**Mus musculus Ipcef1 (Interactor protein for cytohesin exchange factors 1) [Q5DU31]**

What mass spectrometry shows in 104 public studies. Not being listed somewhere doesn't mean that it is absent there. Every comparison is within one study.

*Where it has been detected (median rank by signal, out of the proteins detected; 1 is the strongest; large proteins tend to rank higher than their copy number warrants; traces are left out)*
  γδT17 cells; rank 1200 of 6100 (1 study)
  mini-oocytes; rank 1800 of 6000 (1 study)
  naive CD8+ T cells; rank 1600 of 4700 (2 studies, 1400 to 1900)
  full-grown oocytes; rank 1500 of 3200 (2 studies, 1300 to 1600)
  CD4+ T cells; rank 2300 of 7100 (7 studies, 1200 to 3500)
  bone marrow neutrophils; rank 1800 of 4100 (2 studies, 1500 to 2000)
  late 1-cell embryo; rank 2100 of 5200 (2 studies, 2000 to 2200)
  late 2-cell embryo; rank 2100 of 5200 (2 studies, 2000 to 2200)
  lung neutrophils; rank 1900 of 4000 (2 studies, 1800 to 1900)
  oocytes and preimplantation embryos; rank 1500 of 2600 (1 study)
  cerebral cortex; rank 2500 of 6700 (8 studies, middle half 2000 to 2800)
  T cells; rank 2100 of 5100 (2 studies, 1800 to 2500)
  1-cell embryo; rank 1500 of 2500 (1 study)
  oocytes; rank 1900 of 3600 (2 studies, 1500 to 2300)
  cerebellum; rank 2700 of 6900 (3 studies, 2300 to 3000)
  naive CD4+ T cells; rank 2100 of 3800 (3 studies, 1900 to 2200)
  thalamus; rank 3300 of 8800 (1 study)
  Hoxb8-derived neutrophils; rank 2200 of 3900 (1 study)
  MII oocytes; rank 2600 of 5200 (2 studies)
  activated CD4+ T cells; rank 2400 of 4600 (2 studies, 2100 to 2800)
  cortex; rank 2900 of 6700 (1 study)
  prefrontal cortex; rank 2800 of 6200 (3 studies, 1900 to 3000)
  synovial fluid cells; rank 2000 of 3100 (1 study)
  natural killer cells; rank 2500 of 4600 (2 studies, 2200 to 2700)
  nucleus accumbens; rank 2900 of 5400 (1 study)
  blood myeloid cells; rank 3100 of 6000 (1 study)
  corpus callosum; rank 2900 of 5100 (2 studies)
  CD8+ T cells; rank 3400 of 6800 (10 studies, middle half 2200 to 3900)
  activated splenocytes; rank 3000 of 5000 (1 study)
  brain; rank 3300 of 6000 (24 studies, middle half 2600 to 3700)
  cortical neurons; rank 4000 of 8600 (1 study)
  femur; rank 3500 of 6200 (1 study)
  striatum; rank 4000 of 8300 (2 studies, 3800 to 4300)
  forebrain excitatory neurons; rank 3100 of 4700 (1 study)
  pelvis; rank 3500 of 6100 (1 study)
  hypothalamus; rank 4100 of 7100 (2 studies, 3600 to 4600)
  hippocampus; rank 4100 of 6800 (9 studies, middle half 3800 to 4500)
  spleen; rank 4600 of 8500 (4 studies, 3600 to 4900)
  forearm bone; rank 4100 of 6400 (1 study)
  lymph node T cells; rank 4300 of 7000 (1 study)
  kidney; rank 6300 of 9200 (2 studies, 5400 to 7200)
  liver; rank 7100 of 11000 (1 study)

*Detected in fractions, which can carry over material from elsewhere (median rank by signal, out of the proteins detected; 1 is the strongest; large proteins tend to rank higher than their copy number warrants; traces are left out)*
  bone marrow neutrophils, neutrophil extracellular traps; rank 1100 of 4600 (1 study)

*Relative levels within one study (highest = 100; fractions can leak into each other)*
  late 1-cell embryo 100, late 2-cell embryo 96, 4-cell embryo 87, 8-cell embryo 79, down to blastocyst 23
  cerebral cortex 100, cerebellum 58, hippocampus 31
  brain 100, liver 27, kidney 26

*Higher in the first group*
  brain of C57BL/6J mice; 4 weeks vs 1 week of age: 2× (n=9)
  in vitro activated cytotoxic T lymphocytes from mouse, maintained in IL-2; Usp30 knockout vs wild type, both restimulated with anti-CD3 for 4.5 h plus cycloheximide: 2.3× (n=4)
  neutrophils differentiated from mouse Hoxb8 cells for 4 days vs mouse Hoxb8 cell-derived progenitors, before differentiation; day 4 neutrophils vs day 0 progenitors, control cells: quantified only in d4 control (n=3)
  oocytes isolated from mouse ovaries; postnatal day 5 vs day 2: 5.8× (n=6)
  spleen of C57BL/6J mice; 4 weeks vs 1 week of age: 2.3× (n=10)

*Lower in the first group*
  primary B cells from mouse lymph nodes; activated vs naive: quantified only in Naive (n=3)
  blastocysts from C57BL/6J female x PWK/PhJ male mice, cultured in vitro from 8-cell embryos vs full-grown oocytes of C57BL/6J female mice; blastocyst vs full-grown oocyte: quantified only in Full-grown oocyte (n=2)
  cytoplasmic fraction of bone marrow cells from INR leukemic mice co-cultured with bone marrow endothelial cells; Compound 27 Elovl1 inhibitor (5 days) vs vehicle: 1.6× (n=3)
  primary CD4+ T cells from mice transduced with an empty vector; CD3/CD28 activation for 24 h vs non-stimulated, empty vector: 1.9× (n=4)
  primary CD4+ T cells from mice transduced with an empty vector; CD3/CD28 activation for 48 h vs non-stimulated, empty vector: 3.5× (n=4)
  CD8+ T cells from wild-type mice; CD3/CD28 stimulation for 48 h vs not stimulated, Foxk1 knockout: 2.1× (n=4)
  kidney of mice with hepatocyte-specific Uox deletion and control mice; liver-specific Uox knockout vs control: 1.6× (n=6)
  subcutaneous white adipose tissue of male C57BL/6J mice; cold (5 °C) vs thermoneutral (30 °C), 3 weeks: quantified only in sWAT thermoneutral (n=5)
  in vitro polarised CD4+ T cells from spleen and lymph nodes of mice; pathogenic Th2 (TSLP + anti-GITR) vs classical Th2 polarisation, in HDAC1 knockout cells: 2.2× (n=4)

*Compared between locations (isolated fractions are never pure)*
  Mus musculus; hippocampus vs cerebral cortex: 1.9× lower (n=16)
  Mus musculus; kidney vs brain: 3.9× lower (n=2)
  Mus musculus; liver vs brain: 3.7× lower (n=2)
  Mus musculus T-cell blasts; TIS vs parental cell lysate: 8.7× higher (n=3)